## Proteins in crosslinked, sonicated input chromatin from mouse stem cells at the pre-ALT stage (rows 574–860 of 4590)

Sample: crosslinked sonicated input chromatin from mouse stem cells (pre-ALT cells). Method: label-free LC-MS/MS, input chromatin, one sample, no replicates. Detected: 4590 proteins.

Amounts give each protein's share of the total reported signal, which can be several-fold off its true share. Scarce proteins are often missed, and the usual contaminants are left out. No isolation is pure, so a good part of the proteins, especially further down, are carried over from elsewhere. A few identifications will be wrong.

rank,gene,accession,protein name,abundance (%)
574,Sec31a,Q3UPL0,Protein transport protein Sec31A,0.028
575,Tcerg1,Q8CGF7,Transcription elongation regulator 1,0.028
576,Csnk2a1,Q60737,Casein kinase II subunit alpha,0.028
577,Rrp12,Q6P5B0,RRP12-like protein,0.028
578,Hadha,Q8BMS1,"Trifunctional enzyme subunit alpha, mitochondrial",0.028
579,Ybx1,P62960,Y-box-binding protein 1,0.028
580,Sin3a,Q60520,Paired amphipathic helix protein Sin3a,0.028
581,U2af1,Q9D883,Splicing factor U2AF 35 kDa subunit,0.027
582,Arhgdia,Q99PT1,Rho GDP-dissociation inhibitor 1,0.027
583,Ogdh,Q60597,2-oxoglutarate dehydrogenase complex component E1,0.027
584,Rps17,P63276,Small ribosomal subunit protein eS17,0.027
585,Psma2,P49722,Proteasome subunit alpha type-2,0.027
586,Otub1,Q7TQI3,Ubiquitin thioesterase OTUB1,0.027
587,Pes1,Q9EQ61,Pescadillo homolog,0.027
588,Cbx3,P23198,Chromobox protein homolog 3,0.027
589,Prmt5,Q8CIG8,Protein arginine N-methyltransferase 5,0.027
590,Plaa,P27612,Phospholipase A-2-activating protein,0.027
591,Tubb6,Q922F4,Tubulin beta-6 chain,0.027
592,Pml,Q60953,Protein PML,0.027
593,Ahsa1,Q8BK64,Activator of 90 kDa heat shock protein ATPase homolog 1,0.027
594,Uqcrc1,Q9CZ13,"Cytochrome b-c1 complex subunit 1, mitochondrial",0.027
595,Supt6h,Q62383,Transcription elongation factor SPT6,0.027
596,Rps6ka1,P18653,Ribosomal protein S6 kinase alpha-1,0.027
597,Ipo7,Q9EPL8,Importin-7,0.027
598,Syne2,Q6ZWQ0,Nesprin-2,0.027
599,Sec61a1,P61620,Protein transport protein Sec61 subunit alpha isoform 1,0.027
600,Adss2,P46664,Adenylosuccinate synthetase isozyme 2,0.027
601,Naa15,Q80UM3,"N-alpha-acetyltransferase 15, NatA auxiliary subunit",0.026
602,Tmpo,Q61033,"Lamina-associated polypeptide 2, isoforms alpha/zeta",0.026
603,Psme3,P61290,Proteasome activator complex subunit 3,0.026
604,Ehd1,Q9WVK4,EH domain-containing protein 1,0.026
605,Ywhab,Q9CQV8,14-3-3 protein beta/alpha,0.026
606,Sall4,Q8BX22,Sal-like protein 4,0.026
607,U2af2,P26369,Splicing factor U2AF 65 kDa subunit,0.026
608,Hnrnpd,Q60668,Heterogeneous nuclear ribonucleoprotein D0,0.026
609,Psmd5,Q8BJY1,26S proteasome non-ATPase regulatory subunit 5,0.026
610,Dbi,P31786,Acyl-CoA-binding protein,0.026
611,Cttn,Q60598,Src substrate cortactin,0.026
612,Rfc4,Q99J62,Replication factor C subunit 4,0.026
613,Sugt1,Q9CX34,Protein SGT1 homolog,0.026
614,Mrto4,Q9D0I8,mRNA turnover protein 4 homolog,0.026
615,Farsa,Q8C0C7,Phenylalanine--tRNA ligase alpha subunit,0.026
616,Dtymk,P97930,Thymidylate kinase,0.026
617,Rad50,P70388,DNA repair protein RAD50,0.026
618,Elac2,Q80Y81,Zinc phosphodiesterase ELAC protein 2,0.025
619,Gars1,Q9CZD3,Glycine--tRNA ligase,0.025
620,Arf4,P61750,ADP-ribosylation factor 4,0.025
621,Psat1,Q99K85,Phosphoserine aminotransferase,0.025
622,Rab11b/Rab11a,P46638,Ras-related protein Rab-11B,0.025
623,U2surp,Q6NV83,U2 snRNP-associated SURP motif-containing protein,0.025
624,Wdr3,Q8BHB4,WD repeat-containing protein 3,0.025
625,Eif3f,Q9DCH4,Eukaryotic translation initiation factor 3 subunit F,0.025
626,Cbr1,P48758,Carbonyl reductase [NADPH] 1,0.025
627,Tpp2,Q64514,Tripeptidyl-peptidase 2,0.025
628,Rrp9,Q91WM3,U3 small nucleolar RNA-interacting protein 2,0.025
629,Rps24,P62849,Small ribosomal subunit protein eS24,0.025
630,Canx,P35564,Calnexin,0.024
631,Ddx23,D3Z0M9,Probable ATP-dependent RNA helicase DDX23,0.024
632,Sall2,Q9QX96,Sal-like protein 2,0.024
633,Rpl28,P41105,Large ribosomal subunit protein eL28,0.024
634,Sae1,Q9R1T2,SUMO-activating enzyme subunit 1,0.024
635,Ap1g1,P22892,AP-1 complex subunit gamma-1,0.024
636,Uchl5,Q9WUP7,Ubiquitin carboxyl-terminal hydrolase isozyme L5,0.024
637,Nmt1,O70310,Glycylpeptide N-tetradecanoyltransferase 1,0.024
638,Anxa1,P10107,Annexin A1,0.024
639,Naa50,Q6PGB6,N-alpha-acetyltransferase 50,0.024
640,Nudt21,Q9CQF3,Cleavage and polyadenylation specificity factor subunit 5,0.024
641,Dpp3,Q99KK7,Dipeptidyl peptidase 3,0.024
642,Glod4,Q9CPV4,Glyoxalase domain-containing protein 4,0.024
643,Nup107,Q8BH74,Nuclear pore complex protein Nup107,0.024
644,Dnmt3l,Q9CWR8,DNA (cytosine-5)-methyltransferase 3-like,0.024
645,Csrp2,P97314,Cysteine and glycine-rich protein 2,0.024
646,Tubb2b,Q9CWF2,Tubulin beta-2B chain,0.024
647,Larp4,Q8BWW4,La-related protein 4,0.023
648,Psme1,P97371,Proteasome activator complex subunit 1,0.023
649,Smarca4,Q3TKT4,SWI/SNF-related matrix-associated actin-dependent regulator of chromatin subfamily A member 4,0.023
650,Npm3,Q9CPP0,Nucleoplasmin-3,0.023
651,Srp68,Q8BMA6,Signal recognition particle subunit SRP68,0.023
652,Ubap2l,Q80X50,Ubiquitin-associated protein 2-like,0.023
653,Aldh4a1,Q8CHT0,"Delta-1-pyrroline-5-carboxylate dehydrogenase, mitochondrial",0.023
654,Copb2,O55029,Coatomer subunit beta',0.023
655,Ndufs1,Q91VD9,"NADH-ubiquinone oxidoreductase 75 kDa subunit, mitochondrial",0.023
656,Cdv3,Q4VAA2,Protein CDV3,0.023
657,Senp3,Q9EP97,Sentrin-specific protease 3,0.023
658,Abcf1,Q6P542,ATP-binding cassette sub-family F member 1,0.023
659,Arid1a,A2BH40,AT-rich interactive domain-containing protein 1A,0.023
660,Get3,O54984,ATPase GET3,0.023
661,Opa1,P58281,"Dynamin-like GTPase OPA1, mitochondrial",0.023
662,Enah,Q03173,Protein enabled homolog,0.023
663,Slc25a13,Q9QXX4,"Electrogenic aspartate/glutamate antiporter SLC25A13, mitochondrial",0.023
664,Ftsj3,Q9DBE9,pre-rRNA 2'-O-ribose RNA methyltransferase FTSJ3,0.023
665,Top1,Q04750,DNA topoisomerase 1,0.023
666,Capza1,P47753,F-actin-capping protein subunit alpha-1,0.023
667,Ckap4,Q8BMK4,Cytoskeleton-associated protein 4,0.023
668,Fxr2,Q9WVR4,RNA-binding protein FXR2,0.022
669,Capzb,P47757,F-actin-capping protein subunit beta,0.022
670,Snrpa1,P57784,U2 small nuclear ribonucleoprotein A',0.022
671,Tomm70,Q9CZW5,Mitochondrial import receptor subunit TOM70,0.022
672,Gtf2i,Q9ESZ8,General transcription factor II-I,0.022
673,Ewsr1,Q61545,RNA-binding protein EWS,0.022
674,Cars1,Q9ER72,"Cysteine--tRNA ligase, cytoplasmic",0.022
675,Prpf6,Q91YR7,Pre-mRNA-processing factor 6,0.022
676,Nars1,Q8BP47,"Asparagine--tRNA ligase, cytoplasmic",0.022
677,Sumo1,P63166,Small ubiquitin-related modifier 1,0.022
678,Lrpap1,P55302,Alpha-2-macroglobulin receptor-associated protein,0.022
679,Pfkl,P12382,"ATP-dependent 6-phosphofructokinase, liver type",0.022
680,Ldhb,P16125,L-lactate dehydrogenase B chain,0.022
681,Anp32a,O35381,Acidic leucine-rich nuclear phosphoprotein 32 family member A,0.022
682,Anxa11,P97384,Annexin A11,0.022
683,Cherp,Q8CGZ0,Calcium homeostasis endoplasmic reticulum protein,0.022
684,Rab6a/Rab6b,P35279,Ras-related protein Rab-6A,0.022
685,Sucla2,Q9Z2I9,"Succinate--CoA ligase [ADP-forming] subunit beta, mitochondrial",0.022
686,Lig1,P37913,DNA ligase 1,0.022
687,Nol9,Q3TZX8,Polynucleotide 5'-hydroxyl-kinase NOL9,0.022
688,Pdia4,P08003,Protein disulfide-isomerase A4,0.022
689,Ankrd17,Q99NH0,Ankyrin repeat domain-containing protein 17,0.022
690,Bclaf1,Q8K019,Bcl-2-associated transcription factor 1,0.022
691,Ide,Q9JHR7,Insulin-degrading enzyme,0.021
692,Pdha1,P35486,"Pyruvate dehydrogenase E1 component subunit alpha, somatic form, mitochondrial",0.021
693,Snrpd1,P62315,Small nuclear ribonucleoprotein Sm D1,0.021
694,Usp14,Q9JMA1,Ubiquitin carboxyl-terminal hydrolase 14,0.021
695,Erh,P84089,Enhancer of rudimentary homolog,0.021
696,G3bp2,P97379,Ras GTPase-activating protein-binding protein 2,0.021
697,Ilf2,Q9CXY6,Interleukin enhancer-binding factor 2,0.021
698,Gnl3,Q8CI11,Guanine nucleotide-binding protein-like 3,0.021
699,Galk1,Q9R0N0,Galactokinase,0.021
700,Cnn3,Q9DAW9,Calponin-3,0.021
701,Jup,Q02257,Junction plakoglobin,0.021
702,Dkc1,Q9ESX5,H/ACA ribonucleoprotein complex subunit DKC1,0.021
703,Rac1/Rac2/Rac3,P63001,Ras-related C3 botulinum toxin substrate 1,0.021
704,Park7,Q99LX0,Parkinson disease protein 7 homolog,0.021
705,Ganab,Q8BHN3,Neutral alpha-glucosidase AB,0.021
706,Psmd14,O35593,26S proteasome non-ATPase regulatory subunit 14,0.021
707,Hspg2,Q05793,Basement membrane-specific heparan sulfate proteoglycan core protein,0.021
708,Snrpd2,P62317,Small nuclear ribonucleoprotein Sm D2,0.021
709,Cbx5,Q61686,Chromobox protein homolog 5,0.02
710,Pycr2,Q922Q4,Pyrroline-5-carboxylate reductase 2,0.02
711,Psmb7,P70195,Proteasome subunit beta type-7,0.02
712,Ckap5,A2AGT5,Cytoskeleton-associated protein 5,0.02
713,Eif4h,Q9WUK2,Eukaryotic translation initiation factor 4H,0.02
714,Arcn1,Q5XJY5,Coatomer subunit delta,0.02
715,Rtcb,Q99LF4,RNA-splicing ligase RtcB homolog,0.02
716,Cluh,Q5SW19,Clustered mitochondria protein homolog,0.02
717,Stt3a,P46978,Dolichyl-diphosphooligosaccharide--protein glycosyltransferase subunit STT3A,0.02
718,Xrcc5,P27641,X-ray repair cross-complementing protein 5,0.02
719,Pdia6,Q922R8,Protein disulfide-isomerase A6,0.02
720,Rbmxl2,Q9DAE2,,0.02
721,Hspbap1,Q8BK58,HSPB1-associated protein 1,0.02
722,Kifc5b,E9PUA5,Kinesin-like protein,0.02
723,Cops2,P61202,COP9 signalosome complex subunit 2,0.02
724,Ppp2r2a,Q6P1F6,Serine/threonine-protein phosphatase 2A 55 kDa regulatory subunit B alpha isoform,0.02
725,Lta4h,P24527,Leukotriene A-4 hydrolase,0.02
726,Rbpj,P31266,Recombining binding protein suppressor of hairless,0.019
727,Elob,P62869,Elongin-B,0.019
728,Ppil1,Q9D0W5,Peptidyl-prolyl cis-trans isomerase-like 1,0.019
729,Nup54,Q8BTS4,Nuclear pore complex protein Nup54,0.019
730,Ap2m1,P84091,AP-2 complex subunit mu,0.019
731,Puf60,Q3UEB3,Poly(U)-binding-splicing factor PUF60,0.019
732,Acaca,Q5SWU9,Acetyl-CoA carboxylase 1,0.019
733,Stoml2,Q99JB2,"Stomatin-like protein 2, mitochondrial",0.019
734,Nvl,Q9DBY8,Nuclear valosin-containing protein-like,0.019
735,Ebna1bp2,Q9D903,Probable rRNA-processing protein EBP2,0.019
736,Psmb2,Q9R1P3,Proteasome subunit beta type-2,0.019
737,Slc25a3,Q8VEM8,Solute carrier family 25 member 3,0.019
738,Gnas,Q6R0H7,Guanine nucleotide-binding protein G(s) subunit alpha isoforms XLas,0.019
739,Nufip2,Q5F2E7,FMR1-interacting protein NUFIP2,0.019
740,Rsl1d1,Q8BVY0,Ribosomal L1 domain-containing protein 1,0.019
741,Nup160,Q9Z0W3,Nuclear pore complex protein Nup160,0.019
742,Mta2,Q9R190,Metastasis-associated protein MTA2,0.019
743,Snx2,Q9CWK8,Sorting nexin-2,0.019
744,Ube2d3,P61079,Ubiquitin-conjugating enzyme E2 D3,0.019
745,Srp72,F8VQC1,Signal recognition particle subunit SRP72,0.019
746,Khdrbs1,Q60749,"KH domain-containing, RNA-binding, signal transduction-associated protein 1",0.019
747,Ddx27,Q921N6,Probable ATP-dependent RNA helicase DDX27,0.019
748,Sub1,P11031,Activated RNA polymerase II transcriptional coactivator p15,0.019
749,Aqr,Q8CFQ3,RNA helicase aquarius,0.019
750,Cdc5l,Q6A068,Cell division cycle 5-like protein,0.019
751,Ube2v2,Q9D2M8,Ubiquitin-conjugating enzyme E2 variant 2,0.018
752,Prpf40a,Q9R1C7,Pre-mRNA-processing factor 40 homolog A,0.018
753,Ttll12,Q3UDE2,Tubulin--tyrosine ligase-like protein 12,0.018
754,Rpl9,P51410,Large ribosomal subunit protein uL6,0.018
755,Znf207,Q9JMD0,BUB3-interacting and GLEBS motif-containing protein ZNF207,0.018
756,Sec61b,Q9CQS8,Protein transport protein Sec61 subunit beta,0.018
757,Psmb4,P99026,Proteasome subunit beta type-4,0.018
758,Aprt,P08030,Adenine phosphoribosyltransferase,0.018
759,Pum3,Q8BKS9,Pumilio homolog 3,0.018
760,Ncaph,Q8C156,Condensin complex subunit 2,0.018
761,Anxa3,O35639,Annexin A3,0.018
762,Ddx3y,Q62095,ATP-dependent RNA helicase DDX3Y,0.018
763,Psmb3,Q9R1P1,Proteasome subunit beta type-3,0.018
764,Trnt1,Q8K1J6,"CCA tRNA nucleotidyltransferase 1, mitochondrial",0.018
765,Plin3,Q9DBG5,Perilipin-3,0.018
766,Ktn1,Q61595,Kinectin,0.018
767,Aldh9a1,Q9JLJ2,4-trimethylaminobutyraldehyde dehydrogenase,0.018
768,Sars1,P26638,"Serine--tRNA ligase, cytoplasmic",0.018
769,Rpn2,Q9DBG6,Dolichyl-diphosphooligosaccharide--protein glycosyltransferase subunit 2,0.018
770,Srsf5,O35326,Serine/arginine-rich splicing factor 5,0.018
771,Eif5,P59325,Eukaryotic translation initiation factor 5,0.018
772,Ppat,Q8CIH9,Amidophosphoribosyltransferase,0.018
773,Fen1,P39749,Flap endonuclease 1,0.018
774,Magoh/Magohb,P61327,Protein mago nashi homolog,0.018
775,Actr3,Q99JY9,Actin-related protein 3,0.018
776,Ddost,O54734,Dolichyl-diphosphooligosaccharide--protein glycosyltransferase 48 kDa subunit,0.018
777,Chmp4b,Q9D8B3,Charged multivesicular body protein 4b,0.018
778,Ahctf1,Q8CJF7,Protein ELYS,0.018
779,Plrg1,Q922V4,Pleiotropic regulator 1,0.018
780,Lama1,P19137,Laminin subunit alpha-1,0.018
781,Nup153,E9Q3G8,Nuclear pore complex protein Nup153,0.017
782,Rpl18a,P62717,Large ribosomal subunit protein eL20,0.017
783,Dnajc2,P54103,DnaJ homolog subfamily C member 2,0.017
784,Rrm2,P11157,Ribonucleoside-diphosphate reductase subunit M2,0.017
785,Snx5,Q9D8U8,Sorting nexin-5,0.017
786,Cdk11b,P24788,Cyclin-dependent kinase 11B,0.017
787,Psmd7,P26516,26S proteasome non-ATPase regulatory subunit 7,0.017
788,Wdr1,O88342,WD repeat-containing protein 1,0.017
789,Bag6,Q9Z1R2,Large proline-rich protein BAG6,0.017
790,Prpsap2,Q8R574,Phosphoribosyl pyrophosphate synthase-associated protein 2,0.017
791,Sart3,Q9JLI8,"Spliceosome associated factor 3, U4/U6 recycling protein",0.017
792,Kif11,Q6P9P6,Kinesin-like protein KIF11,0.017
793,Dnaja1,P63037,DnaJ homolog subfamily A member 1,0.017
794,Rad23b,P54728,UV excision repair protein RAD23 homolog B,0.017
795,Atrx,Q61687,Transcriptional regulator ATRX,0.017
796,Txlna,Q6PAM1,Alpha-taxilin,0.017
797,Xpnpep1,Q6P1B1,Xaa-Pro aminopeptidase 1,0.017
798,Arpc1b,Q9WV32,Actin-related protein 2/3 complex subunit 1B,0.017
799,Cops6,O88545,COP9 signalosome complex subunit 6,0.017
800,Copg1,Q9QZE5,Coatomer subunit gamma-1,0.017
801,Gstm1,P10649,Glutathione S-transferase Mu 1,0.017
802,Cdh1,P09803,Cadherin-1,0.017
803,Elp1,Q7TT37,Elongator complex protein 1,0.017
804,Gnb1,P62874,Guanine nucleotide-binding protein G(I)/G(S)/G(T) subunit beta-1,0.017
805,Mthfd1l,Q3V3R1,"Monofunctional C1-tetrahydrofolate synthase, mitochondrial",0.017
806,Xpo7,Q9EPK7,Exportin-7,0.017
807,Smarcd1,Q61466,SWI/SNF-related matrix-associated actin-dependent regulator of chromatin subfamily D member 1,0.017
808,Tex10,Q3URQ0,Testis-expressed protein 10,0.017
809,Acin1,Q9JIX8,Apoptotic chromatin condensation inducer in the nucleus,0.017
810,Tbl3,Q8C4J7,Transducin beta-like protein 3,0.017
811,Snrnp40,Q6PE01,U5 small nuclear ribonucleoprotein 40 kDa protein,0.016
812,Nit2,Q9JHW2,Omega-amidase NIT2,0.016
813,Prpf3,Q922U1,U4/U6 small nuclear ribonucleoprotein Prp3,0.016
814,Fam169a,Q5XG69,Soluble lamin-associated protein of 75 kDa,0.016
815,Prdm16,A2A935,Histone-lysine N-methyltransferase PRDM16,0.016
816,Tomm34,Q9CYG7,Mitochondrial import receptor subunit TOM34,0.016
817,Cops4,O88544,COP9 signalosome complex subunit 4,0.016
818,Trim71,Q1PSW8,E3 ubiquitin-protein ligase TRIM71,0.016
819,Septin9,Q80UG5,Septin-9,0.016
820,Cotl1,Q9CQI6,Coactosin-like protein,0.016
821,Tubb3,Q9ERD7,Tubulin beta-3 chain,0.016
822,Ubxn1,Q922Y1,UBX domain-containing protein 1,0.016
823,Actr2,P61161,Actin-related protein 2,0.016
824,Afdn,Q9QZQ1,Afadin,0.016
825,Adsl,P54822,Adenylosuccinate lyase,0.016
826,Sart1,Q9Z315,U4/U6.U5 tri-snRNP-associated protein 1,0.016
827,Lamc1,P02468,Laminin subunit gamma-1,0.016
828,Coro1c,Q9WUM4,Coronin-1C,0.016
829,Nob1,Q8BW10,RNA-binding protein NOB1,0.016
830,Ssbp1,Q9CYR0,"Single-stranded DNA-binding protein, mitochondrial",0.016
831,Ap2b1,Q9DBG3,AP-2 complex subunit beta,0.016
832,Ezr,P26040,Ezrin,0.016
833,Myof,Q69ZN7,Myoferlin,0.016
834,Trim25,Q61510,E3 ubiquitin/ISG15 ligase TRIM25,0.016
835,Nup133,Q8R0G9,Nuclear pore complex protein Nup133,0.016
836,Nap1l1,P28656,Nucleosome assembly protein 1-like 1,0.016
837,Dnpep,Q9Z2W0,Aspartyl aminopeptidase,0.016
838,Hspa14,Q99M31,Heat shock 70 kDa protein 14,0.016
839,Ube2i,P63280,SUMO-conjugating enzyme UBC9,0.016
840,Bzw2,Q91VK1,eIF5-mimic protein 1,0.016
841,Ipo4,Q8VI75,Importin-4,0.016
842,Ppp2r1a,Q76MZ3,Serine/threonine-protein phosphatase 2A 65 kDa regulatory subunit A alpha isoform,0.016
843,Adk,P55264,Adenosine kinase,0.016
844,Ppa1,Q9D819,Inorganic pyrophosphatase,0.016
845,Rpl37a,P61514,Large ribosomal subunit protein eL43,0.016
846,Rbbp4,Q60972,Histone-binding protein RBBP4,0.016
847,Rtn4,Q99P72,Reticulon-4,0.016
848,Otud4,B2RRE7,OTU domain-containing protein 4,0.016
849,Macroh2a1,Q9QZQ8,Core histone macro-H2A.1,0.016
850,Dnaja2,Q9QYJ0,DnaJ homolog subfamily A member 2,0.016
851,Fkbp1a,P26883,Peptidyl-prolyl cis-trans isomerase FKBP1A,0.015
852,Pdhb,Q9D051,"Pyruvate dehydrogenase E1 component subunit beta, mitochondrial",0.015
853,Nipsnap1,O55125,Protein NipSnap homolog 1,0.015
854,Nol6,Q8R5K4,Nucleolar protein 6,0.015
855,Xrcc6,P23475,X-ray repair cross-complementing protein 6,0.015
856,Rdx,P26043,Radixin,0.015
857,Pfdn2,O70591,Prefoldin subunit 2,0.015
858,Atad3a,Q925I1,ATPase family AAA domain-containing protein 3A,0.015
859,Ube4b,Q9ES00,Ubiquitin conjugation factor E4 B,0.015
860,Ptk7,Q8BKG3,Inactive tyrosine-protein kinase 7,0.015